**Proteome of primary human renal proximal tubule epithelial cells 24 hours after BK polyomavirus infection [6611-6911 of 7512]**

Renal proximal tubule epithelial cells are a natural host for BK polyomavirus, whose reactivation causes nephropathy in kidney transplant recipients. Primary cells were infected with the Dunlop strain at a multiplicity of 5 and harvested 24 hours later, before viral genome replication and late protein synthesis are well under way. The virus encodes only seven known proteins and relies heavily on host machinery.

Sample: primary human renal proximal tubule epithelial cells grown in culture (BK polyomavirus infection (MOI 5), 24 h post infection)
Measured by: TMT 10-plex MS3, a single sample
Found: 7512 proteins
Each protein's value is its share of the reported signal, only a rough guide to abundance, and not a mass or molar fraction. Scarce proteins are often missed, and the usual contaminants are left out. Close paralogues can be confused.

TARBP2 – RISC-loading complex subunit TARBP2 [Q15633] [16 ppm]
GDPD3 – Lysophospholipase D GDPD3 [Q7L5L3] [16 ppm]
EMC7 – Endoplasmic reticulum membrane protein complex subunit 7 [Q9NPA0] [16 ppm]
ADAMTSL4 – ADAMTS-like protein 4 [Q6UY14] [16 ppm]
DHX34 – Probable ATP-dependent RNA helicase DHX34 [Q14147] [16 ppm]
GALT – Galactose-1-phosphate uridylyltransferase [P07902] [16 ppm]
COQ8A – Atypical kinase COQ8A, mitochondrial [Q8NI60] [16 ppm]
POM121C – Nuclear envelope pore membrane protein POM 121C [A8CG34] [16 ppm]
MIER2 – Mesoderm induction early response protein 2 [Q8N344] [16 ppm]
PEX13 – Peroxisomal membrane protein PEX13 [Q92968] [16 ppm]
ERCC1 – DNA excision repair protein ERCC-1 [P07992] [16 ppm]
CHRD – Chordin [Q9H2X0] [16 ppm]
MAP3K3 – Mitogen-activated protein kinase kinase kinase 3 [Q99759] [16 ppm]
MAN1A2 – Mannosyl-oligosaccharide 1,2-alpha-mannosidase IB [O60476] [16 ppm]
PSMC3IP – Homologous-pairing protein 2 homolog [Q9P2W1] [16 ppm]
SGF29 – SAGA-associated factor 29 [Q96ES7] [16 ppm]
TSEN34 – tRNA-splicing endonuclease subunit Sen34 [Q9BSV6] [16 ppm]
SHROOM1 – Protein Shroom1 [Q2M3G4] [16 ppm]
PPP1R3D – Protein phosphatase 1 regulatory subunit 3D [O95685] [16 ppm]
DKK3 – Dickkopf-related protein 3 [F6SYF8] [16 ppm]
TSC22D3 – TSC22 domain family protein 3 [Q99576] [16 ppm]
RBM7 – RNA-binding protein 7 [J3KPD3] [16 ppm]
KLHL20 – Kelch-like protein 20 [Q9Y2M5] [16 ppm]
PTP4A1 – Protein tyrosine phosphatase type IVA 1 [Q93096] [16 ppm]
MAP2K6 – Dual specificity mitogen-activated protein kinase kinase 6 [P52564] [16 ppm]
TEC – Tyrosine-protein kinase Tec [P42680] [16 ppm]
SOX4 – Transcription factor SOX-4 [Q06945] [16 ppm]
FRMD6 – FERM domain-containing protein 6 [Q96NE9] [16 ppm]
RASSF3 – Ras association domain-containing protein 3 [Q86WH2] [16 ppm]
AMMECR1 – Nuclear protein AMMECR1 [Q9Y4X0] [16 ppm]
CREG1 – Protein CREG1 [O75629] [16 ppm]
RC3H2 – Roquin-2 [Q9HBD1] [16 ppm]
NCOA3 – Nuclear receptor coactivator 3 [Q9Y6Q9] [16 ppm]
HMGXB4 – HMG domain-containing protein 4 [Q9UGU5] [16 ppm]
MAGI1 – Membrane-associated guanylate kinase, WW and PDZ domain-containing protein 1 [Q96QZ7] [16 ppm]
MARCHF5 – E3 ubiquitin-protein ligase MARCHF5 [Q9NX47] [16 ppm]
DNAJC25 – DnaJ homolog subfamily C member 25 [Q9H1X3] [16 ppm]
ACYP2 – Acylphosphatase-2 [P14621] [16 ppm]
ELP5 – Elongator complex protein 5 [Q8TE02] [16 ppm]
B9D1 – B9 domain-containing protein 1 [Q9UPM9] [16 ppm]
HTRA2 – Serine protease HTRA2, mitochondrial [O43464] [16 ppm]
ZSCAN18 – Zinc finger and SCAN domain-containing protein 18 [Q8TBC5] [16 ppm]
UNC119B – Protein unc-119 homolog B [A6NIH7] [16 ppm]
QPCTL – Glutaminyl-peptide cyclotransferase-like protein [Q9NXS2] [16 ppm]
IFT25 – Intraflagellar transport protein 25 homolog [Q9Y547] [16 ppm]
PBX2 – Pre-B-cell leukemia transcription factor 2 [P40425] [16 ppm]
DEPDC7 – DEP domain-containing protein 7 [Q96QD5] [16 ppm]
STARD9 – StAR-related lipid transfer protein 9 [Q9P2P6] [16 ppm]
PTGR3 – Prostaglandin reductase 3 [Q8N4Q0] [16 ppm]
SMURF2 – E3 ubiquitin-protein ligase SMURF2 [Q9HAU4] [16 ppm]
MOB2 – MOB kinase activator 2 [Q70IA6] [16 ppm]
ARL13B – ADP-ribosylation factor-like protein 13B [Q3SXY8] [16 ppm]
NUDT3 – Diphosphoinositol polyphosphate phosphohydrolase 1 [O95989] [16 ppm]
ARAP3 – Arf-GAP with Rho-GAP domain, ANK repeat and PH domain-containing protein 3 [Q8WWN8] [16 ppm]
TTLL4 – Tubulin monoglutamylase TTLL4 [Q14679] [16 ppm]
B3GNT2 – N-acetyllactosaminide beta-1,3-N-acetylglucosaminyltransferase 2 [Q9NY97] [16 ppm]
EXOSC3 – Exosome complex component RRP40 [Q9NQT5] [16 ppm]
SNAPC1 – snRNA-activating protein complex subunit 1 [Q16533] [16 ppm]
KATNIP – Katanin-interacting protein [O60303] [16 ppm]
POSTN – Periostin [Q15063] [15 ppm]
TPRG1L – Tumor protein p63-regulated gene 1-like protein [Q5T0D9] [15 ppm]
GPATCH2L – G patch domain-containing protein 2-like [Q9NWQ4] [15 ppm]
ABHD2 – Monoacylglycerol lipase ABHD2 [P08910] [15 ppm]
UBE2D4 – Ubiquitin-conjugating enzyme E2 D4 [Q9Y2X8] [15 ppm]
PLA2G12A – Group XIIA secretory phospholipase A2 [Q9BZM1] [15 ppm]
SEZ6L2 – Seizure 6-like protein 2 [Q6UXD5] [15 ppm]
NET1 – Neuroepithelial cell-transforming gene 1 protein [Q7Z628] [15 ppm]
ARID3A – AT-rich interactive domain-containing protein 3A [Q99856] [15 ppm]
ACVR1 – Activin receptor type-1 [Q04771] [15 ppm]
TMEM19 – Transmembrane protein 19 [Q96HH6] [15 ppm]
MGAT4B – Alpha-1,3-mannosyl-glycoprotein 4-beta-N-acetylglucosaminyltransferase B [Q9UQ53] [15 ppm]
ZNF740 – Zinc finger protein 740 [Q8NDX6] [15 ppm]
AKR1C2 – Aldo-keto reductase family 1 member C2 [P52895] [15 ppm]
DENND5B – DENN domain-containing protein 5B [G3V1S3] [15 ppm]
CAMK1 – Calcium/calmodulin-dependent protein kinase type 1 [Q14012] [15 ppm]
GABPB1 – GA-binding protein subunit beta-1 [Q06547] [15 ppm]
MCRIP1 – Mapk-regulated corepressor-interacting protein 1 [I3L4Q0] [15 ppm]
FSAF1 – 40S small subunit processome assembly factor 1 [Q8NDD1] [15 ppm]
MTF2 – Metal-response element-binding transcription factor 2 [Q9Y483] [15 ppm]
ZNF414 – Zinc finger protein 414 [Q96IQ9] [15 ppm]
KRAS – GTPase KRas [P01116] [15 ppm]
TFB1M – Dimethyladenosine transferase 1, mitochondrial [Q8WVM0] [15 ppm]
ASTE1 – Protein asteroid homolog 1 [D6RG30] [15 ppm]
TFAP2B – Transcription factor AP-2-beta [Q92481] [15 ppm]
SPATA2 – Spermatogenesis-associated protein 2 [Q9UM82] [15 ppm]
DCUN1D3 – DCN1-like protein 3 [Q8IWE4] [15 ppm]
THEM6 – Protein THEM6 [Q8WUY1] [15 ppm]
RTTN – Rotatin [Q86VV8] [15 ppm]
WRAP53 – Telomerase Cajal body protein 1 [Q9BUR4] [15 ppm]
ZNF428 – Zinc finger protein 428 [M0QXZ5] [15 ppm]
SZRD1 – SUZ RNA-binding domain-containing [Q7Z422] [15 ppm]
ZNF503 – Zinc finger protein 503 [Q96F45] [15 ppm]
DCAF12L1 – DDB1- and CUL4-associated factor 12-like protein 1 [Q5VU92] [15 ppm]
GAB1 – GRB2-associated-binding protein 1 [Q13480] [15 ppm]
NDUFB3 – NADH dehydrogenase [ubiquinone] 1 beta subcomplex subunit 3 [O43676] [15 ppm]
MARVELD2 – MARVEL domain-containing protein 2 [Q8N4S9] [15 ppm]
ZDHHC6 – Palmitoyltransferase ZDHHC6 [Q9H6R6] [15 ppm]
RMI1 – RecQ-mediated genome instability protein 1 [Q9H9A7] [15 ppm]
IGFBP3 – Insulin-like growth factor-binding protein 3 [P17936] [15 ppm]
AMOTL1 – Angiomotin-like protein 1 [Q8IY63] [15 ppm]
NR2C2AP – Nuclear receptor 2C2-associated protein [Q86WQ0] [15 ppm]
RFX7 – DNA-binding protein RFX7 [Q2KHR2] [15 ppm]
NUMBL – Numb-like protein [Q9Y6R0] [15 ppm]
OAS1 – 2'-5'-oligoadenylate synthase 1 [P00973] [15 ppm]
PPTC7 – Protein phosphatase PTC7 homolog [Q8NI37] [15 ppm]
PDSS2 – All trans-polyprenyl-diphosphate synthase PDSS2 [Q86YH6] [15 ppm]
C14orf119 – Uncharacterized protein C14orf119 [Q9NWQ9] [15 ppm]
H3-3A – Histone H3.3 [P84243] [15 ppm]
GPN3 – GPN-loop GTPase 3 [Q9UHW5] [15 ppm]
MYC – Myc proto-oncogene protein [P01106] [15 ppm]
ETNK1 – Ethanolamine kinase 1 [Q9HBU6] [15 ppm]
MED9 – Mediator of RNA polymerase II transcription subunit 9 [Q9NWA0] [15 ppm]
PDE8A – High affinity cAMP-specific and IBMX-insensitive 3',5'-cyclic phosphodiesterase 8A [O60658] [15 ppm]
CD99 – CD99 antigen [P14209] [15 ppm]
LMTK2 – Serine/threonine-protein kinase LMTK2 [Q8IWU2] [15 ppm]
NDFIP1 – NEDD4 family-interacting protein 1 [Q9BT67] [15 ppm]
TMEM135 – Transmembrane protein 135 [Q86UB9] [15 ppm]
HOXD4 – Homeobox protein Hox-D4 [P09016] [15 ppm]
CCDC120 – Coiled-coil domain-containing protein 120 [Q96HB5] [15 ppm]
F8 – Coagulation factor VIII [P00451] [15 ppm]
KIAA2013 – Uncharacterized protein KIAA2013 [Q8IYS2] [15 ppm]
GPNMB – Transmembrane glycoprotein NMB [Q14956] [15 ppm]
NAT14 – Probable N-acetyltransferase 14 [Q8WUY8] [15 ppm]
RNASEH2B – Ribonuclease H2 subunit B [Q5TBB1] [15 ppm]
BRWD1 – Bromodomain and WD repeat-containing protein 1 [Q9NSI6] [15 ppm]
ABAT – 4-aminobutyrate aminotransferase, mitochondrial [H3BNQ7] [15 ppm]
CLN8 – Protein CLN8 [Q9UBY8] [15 ppm]
MRPL51 – Large ribosomal subunit protein mL51 [Q4U2R6] [15 ppm]
GGNBP2 – Gametogenetin-binding protein 2 [Q9H3C7] [15 ppm]
RNF7 – RING-box protein 2 [Q9UBF6] [15 ppm]
SDK2 – Protein sidekick-2 [Q58EX2] [15 ppm]
ALKBH3 – Alpha-ketoglutarate-dependent dioxygenase alkB homolog 3 [Q96Q83] [15 ppm]
KLF3 – Krueppel-like factor 3 [P57682] [15 ppm]
NOPCHAP1 – NOP protein chaperone 1 [Q8N5I9] [15 ppm]
TRMT11 – tRNA (guanine(10)-N(2))-methyltransferase TRMT11 [Q7Z4G4] [15 ppm]
ULBP3 – UL16-binding protein 3 [Q9BZM4] [15 ppm]
RALGPS2 – Ras-specific guanine nucleotide-releasing factor RalGPS2 [Q86X27] [15 ppm]
BBS9 – Protein PTHB1 [Q3SYG4] [15 ppm]
BRI3BP – BRI3-binding protein [Q8WY22] [15 ppm]
FEM1A – Protein fem-1 homolog A [Q9BSK4] [15 ppm]
SLC31A1 – High affinity copper uptake protein 1 [O15431] [15 ppm]
CARD6 – Caspase recruitment domain-containing protein 6 [Q9BX69] [15 ppm]
USP12 – Ubiquitin carboxyl-terminal hydrolase 12 [O75317] [15 ppm]
MEGF8 – Multiple epidermal growth factor-like domains protein 8 [Q7Z7M0] [15 ppm]
TCAF2 – TRPM8 channel-associated factor 2 [A6NFQ2] [15 ppm]
ATG101 – Autophagy-related protein 101 [Q9BSB4] [15 ppm]
KLHL11 – Kelch-like protein 11 [Q9NVR0] [15 ppm]
SUDS3 – Sin3 histone deacetylase corepressor complex component SDS3 [Q9H7L9] [15 ppm]
ARL6 – ADP-ribosylation factor-like protein 6 [Q9H0F7] [15 ppm]
PEX11A – Peroxisomal membrane protein 11A [O75192] [15 ppm]
RP9 – Retinitis pigmentosa 9 protein [Q8TA86] [15 ppm]
TINAG – Tubulointerstitial nephritis antigen [Q9UJW2] [15 ppm]
CDC42SE2 – CDC42 small effector protein 2 [Q9NRR3] [14 ppm]
KIFAP3 – Kinesin-associated protein 3 [Q92845] [14 ppm]
NPRL3 – GATOR1 complex protein NPRL3 [Q12980] [14 ppm]
SLC37A4 – Glucose-6-phosphate exchanger SLC37A4 [O43826] [14 ppm]
KANSL1 – KAT8 regulatory NSL complex subunit 1 [Q7Z3B3] [14 ppm]
UCK1 – Uridine-cytidine kinase 1 [Q9HA47] [14 ppm]
TRAPPC1 – Trafficking protein particle complex subunit 1 [Q9Y5R8] [14 ppm]
ATP6V1G1 – V-type proton ATPase subunit G 1 [O75348] [14 ppm]
ZNF264 – Zinc finger protein 264 [O43296] [14 ppm]
MLX – Max-like protein X [Q9UH92] [14 ppm]
ZFX – Zinc finger X-chromosomal protein [P17010] [14 ppm]
SDHAF4 – Succinate dehydrogenase assembly factor 4, mitochondrial [Q5VUM1] [14 ppm]
MBOAT2 – Membrane-bound glycerophospholipid O-acyltransferase 2 [Q6ZWT7] [14 ppm]
JAK2 – Tyrosine-protein kinase JAK2 [O60674] [14 ppm]
H2AC21 – Histone H2A type 2-B [Q8IUE6] [14 ppm]
LUM – Lumican [P51884] [14 ppm]
NR1H4 – Bile acid receptor [Q96RI1] [14 ppm]
PPP1R14C – Protein phosphatase 1 regulatory subunit 14C [Q8TAE6] [14 ppm]
SPOUT1 – 28S rRNA (uridine-N(3))-methyltransferase [Q5T280] [14 ppm]
DSN1 – Kinetochore-associated protein DSN1 homolog [Q9H410] [14 ppm]
CCDC92 – Coiled-coil domain-containing protein 92 [Q53HC0] [14 ppm]
RWDD3 – RWD domain-containing protein 3 [Q9Y3V2] [14 ppm]
SELENOM – Selenoprotein M [Q8WWX9] [14 ppm]
ALKBH1 – Nucleic acid dioxygenase ALKBH1 [Q13686] [14 ppm]
RABL2A – Rab-like protein 2A [Q9UBK7] [14 ppm]
ABI3BP – Target of Nesh-SH3 [D3YTG3] [14 ppm]
TFDP2 – Transcription factor Dp-2 [Q14188] [14 ppm]
RPAP2 – Putative RNA polymerase II subunit B1 CTD phosphatase RPAP2 [Q8IXW5] [14 ppm]
CDCA3 – Cell division cycle-associated protein 3 [Q99618] [14 ppm]
SIRT6 – NAD-dependent protein deacylase sirtuin-6 [Q8N6T7] [14 ppm]
DMAC1 – Distal membrane-arm assembly complex protein 1 [Q96GE9] [14 ppm]
IFFO2 – Intermediate filament family orphan 2 [Q5TF58] [14 ppm]
ITGB1BP1 – Integrin beta-1-binding protein 1 [O14713] [14 ppm]
NGRN – Neugrin [Q9NPE2] [14 ppm]
LDLRAP1 – Low density lipoprotein receptor adapter protein 1 [Q5SW96] [14 ppm]
ASH1L – Histone-lysine N-methyltransferase ASH1L [Q9NR48] [14 ppm]
TAF10 – Transcription initiation factor TFIID subunit 10 [Q12962] [14 ppm]
IFNAR1 – Interferon alpha/beta receptor 1 [P17181] [14 ppm]
DGUOK – Deoxyguanosine kinase, mitochondrial [Q16854] [14 ppm]
CD99L2 – CD99 antigen-like protein 2 [Q8TCZ2] [14 ppm]
SNRPD1 – Small nuclear ribonucleoprotein Sm D1 [P62314] [14 ppm]
KMT2B – Histone-lysine N-methyltransferase 2B [Q9UMN6] [14 ppm]
MLLT10 – Protein AF-10 [P55197] [14 ppm]
MRPL18 – Large ribosomal subunit protein uL18m [Q9H0U6] [14 ppm]
TNFAIP3 – Tumor necrosis factor alpha-induced protein 3 [P21580] [14 ppm]
UCK2 – Uridine-cytidine kinase 2 [Q9BZX2] [14 ppm]
DPH2 – 2-(3-amino-3-carboxypropyl)histidine synthase subunit 2 [Q9BQC3] [14 ppm]
SH2D3A – SH2 domain-containing protein 3A [Q9BRG2] [14 ppm]
BRF1 – Transcription factor IIIB 90 kDa subunit [Q92994] [14 ppm]
IFT57 – Intraflagellar transport protein 57 homolog [Q9NWB7] [14 ppm]
TRIM2 – Tripartite motif-containing protein 2 [Q9C040] [14 ppm]
EMC6 – ER membrane protein complex subunit 6 [Q9BV81] [14 ppm]
RPL36AL – Ribosomal protein eL42-like [Q969Q0] [14 ppm]
BLOC1S4 – Biogenesis of lysosome-related organelles complex 1 subunit 4 [Q9NUP1] [14 ppm]
ING3 – Inhibitor of growth protein 3 [Q9NXR8] [14 ppm]
BANP – Protein BANP [Q8N9N5] [14 ppm]
FBXL19 – F-box/LRR-repeat protein 19 [Q6PCT2] [14 ppm]
WDR83 – WD repeat domain-containing protein 83 [Q9BRX9] [14 ppm]
RPP25 – Ribonuclease P protein subunit p25 [Q9BUL9] [14 ppm]
WASF3 – Actin-binding protein WASF3 [Q9UPY6] [14 ppm]
MRPL43 – Large ribosomal subunit protein mL43 [Q8N983] [14 ppm]
CHMP6 – Charged multivesicular body protein 6 [I3L4A1] [14 ppm]
WEE1 – Wee1-like protein kinase [P30291] [14 ppm]
AKAP7 – A-kinase anchor protein 7 isoform gamma [Q9P0M2] [14 ppm]
TARS3 – Threonine--tRNA ligase 2, cytoplasmic [A2RTX5] [14 ppm]
MPZL2 – Myelin protein zero-like protein 2 [O60487] [14 ppm]
GSE1 – Genetic suppressor element 1 [Q14687] [14 ppm]
HMG20A – High mobility group protein 20A [Q9NP66] [14 ppm]
VPS72 – Vacuolar protein sorting-associated protein 72 homolog [Q15906] [14 ppm]
CCND1 – G1/S-specific cyclin-D1 [P24385] [14 ppm]
SPAST – Spastin [Q9UBP0] [14 ppm]
RAPGEF1 – Rap guanine nucleotide exchange factor 1 [Q13905] [14 ppm]
MSRB1 – Methionine-R-sulfoxide reductase B1 [A8MYR2] [14 ppm]
PET117 – Protein PET117 homolog, mitochondrial [Q6UWS5] [14 ppm]
DNMT3A – DNA (cytosine-5)-methyltransferase 3A [Q9Y6K1] [14 ppm]
PPP2CB – Serine/threonine-protein phosphatase 2A catalytic subunit beta isoform [P62714] [14 ppm]
COL6A3 – Collagen alpha-3(VI) chain [P12111] [14 ppm]
MTF1 – Metal regulatory transcription factor 1 [Q14872] [14 ppm]
TC2N – Tandem C2 domains nuclear protein [Q8N9U0] [14 ppm]
SPRYD3 – SPRY domain-containing protein 3 [F8VWW7] [14 ppm]
RARA – Retinoic acid receptor alpha [A8MUP8] [14 ppm]
SMPDL3A – Cyclic GMP-AMP phosphodiesterase SMPDL3A [Q92484] [14 ppm]
ATXN7L3B – Ataxin-7-like protein 3B [Q96GX2] [14 ppm]
SIRT1 – NAD-dependent protein deacetylase sirtuin-1 [Q96EB6] [14 ppm]
TRIM13 – E3 ubiquitin-protein ligase TRIM13 [O60858] [14 ppm]
POLD4 – DNA polymerase delta subunit 4 [Q9HCU8] [14 ppm]
ST7 – Suppressor of tumorigenicity 7 protein [Q9NRC1] [14 ppm]
COMMD8 – COMM domain-containing protein 8 [Q9NX08] [14 ppm]
NDRG2 – Protein NDRG2 [Q9UN36] [13 ppm]
ARHGAP24 – Rho GTPase-activating protein 24 [Q8N264] [13 ppm]
TTC7A – Tetratricopeptide repeat protein 7A [Q9ULT0] [13 ppm]
UBE2E1 – Ubiquitin-conjugating enzyme E2 E1 [P51965] [13 ppm]
SLC2A9 – Solute carrier family 2, facilitated glucose transporter member 9 [Q9NRM0] [13 ppm]
COPRS – Coordinator of PRMT5 and differentiation stimulator [Q9NQ92] [13 ppm]
KCTD18 – BTB/POZ domain-containing protein KCTD18 [Q6PI47] [13 ppm]
DUSP6 – Dual specificity protein phosphatase 6 [Q16828] [13 ppm]
C1GALT1C1 – C1GALT1-specific chaperone 1 [Q96EU7] [13 ppm]
SETD7 – Histone-lysine N-methyltransferase SETD7 [Q8WTS6] [13 ppm]
ENTPD6 – Ectonucleoside triphosphate diphosphohydrolase 6 [O75354] [13 ppm]
MTFR2 – Mitochondrial fission regulator 2 [Q6P444] [13 ppm]
TOPORS – E3 ubiquitin-protein ligase Topors [Q9NS56] [13 ppm]
TMEM205 – Transmembrane protein 205 [Q6UW68] [13 ppm]
B3GALT6 – Beta-1,3-galactosyltransferase 6 [Q96L58] [13 ppm]
FAM210B – Protein FAM210B, mitochondrial [Q96KR6] [13 ppm]
TTC5 – Tetratricopeptide repeat protein 5 [Q8N0Z6] [13 ppm]
PHETA1 – Sesquipedalian-1 [Q8N4B1] [13 ppm]
TNKS – Poly [ADP-ribose] polymerase tankyrase-1 [O95271] [13 ppm]
ZCCHC7 – Zinc finger CCHC domain-containing protein 7 [Q8N3Z6] [13 ppm]
ZBTB10 – Zinc finger and BTB domain-containing protein 10 [Q96DT7] [13 ppm]
CXXC5 – CXXC-type zinc finger protein 5 [Q7LFL8] [13 ppm]
BET1L – BET1-like protein [B8ZZS0] [13 ppm]
HEMK2 – Methyltransferase HEMK2 [Q9Y5N5] [13 ppm]
ESCO1 – N-acetyltransferase ESCO1 [Q5FWF5] [13 ppm]
CRACR2A – EF-hand calcium-binding domain-containing protein 4B [Q9BSW2] [13 ppm]
BTN2A1 – Butyrophilin subfamily 2 member A1 [Q7KYR7] [13 ppm]
CSNK1E – Casein kinase I isoform epsilon [P49674] [13 ppm]
IBA57 – Iron-sulfur cluster assembly factor IBA57, mitochondrial [Q5T440] [13 ppm]
TTC8 – Tetratricopeptide repeat protein 8 [Q8TAM2] [13 ppm]
SMUG1 – Single-strand selective monofunctional uracil DNA glycosylase [Q53HV7] [13 ppm]
TASP1 – Threonine aspartase 1 [Q9H6P5] [13 ppm]
EPHA4 – Ephrin type-A receptor 4 [P54764] [13 ppm]
RPP25L – Ribonuclease P protein subunit p25-like protein [Q8N5L8] [13 ppm]
CHFR – E3 ubiquitin-protein ligase CHFR [Q96EP1] [13 ppm]
RBMXL1 – RNA binding motif protein, X-linked-like-1 [Q96E39] [13 ppm]
ACTR6 – Actin-related protein 6 [Q9GZN1] [13 ppm]
GMNN – Geminin [O75496] [13 ppm]
PANX1 – Pannexin-1 [Q96RD7] [13 ppm]
TMEM115 – Transmembrane protein 115 [Q12893] [13 ppm]
ERF – ETS domain-containing transcription factor ERF [P50548] [13 ppm]
PLEKHB2 – Pleckstrin homology domain-containing family B member 2 [Q96CS7] [13 ppm]
MED19 – Mediator of RNA polymerase II transcription subunit 19 [A0JLT2] [13 ppm]
CNTNAP3 – Contactin-associated protein-like 3 [Q9BZ76] [13 ppm]
TIMM22 – Mitochondrial import inner membrane translocase subunit Tim22 [Q9Y584] [13 ppm]
NEO1 – Neogenin [Q92859] [13 ppm]
IQCB1 – IQ calmodulin-binding motif-containing protein 1 [Q15051] [13 ppm]
COQ10B – Coenzyme Q-binding protein COQ10 homolog B, mitochondrial [Q9H8M1] [13 ppm]
KIAA0232 – Uncharacterized protein KIAA0232 [Q92628] [13 ppm]
SSR3 – Translocon-associated protein subunit gamma [Q9UNL2] [13 ppm]
POLR1H – DNA-directed RNA polymerase I subunit RPA12 [Q9P1U0] [13 ppm]
RHBDL2 – Rhomboid-related protein 2, C-terminal fragment [B7Z1Y9] [13 ppm]
DEPTOR – DEP domain-containing mTOR-interacting protein [Q8TB45] [13 ppm]
UBE2E3 – Ubiquitin-conjugating enzyme E2 E3 [Q969T4] [13 ppm]
RAD1 – Cell cycle checkpoint protein RAD1 [O60671] [13 ppm]
ZNF593 – Zinc finger protein 593 [O00488] [13 ppm]
SNAPC3 – snRNA-activating protein complex subunit 3 [Q92966] [13 ppm]
TRMT61A – tRNA (adenine(58)-N(1))-methyltransferase catalytic subunit TRMT61A [Q96FX7] [13 ppm]
MRPS14 – Small ribosomal subunit protein uS14m [O60783] [13 ppm]
PLEKHF1 – Pleckstrin homology domain-containing family F member 1 [Q96S99] [13 ppm]
CASP8AP2 – CASP8-associated protein 2 [Q9UKL3] [13 ppm]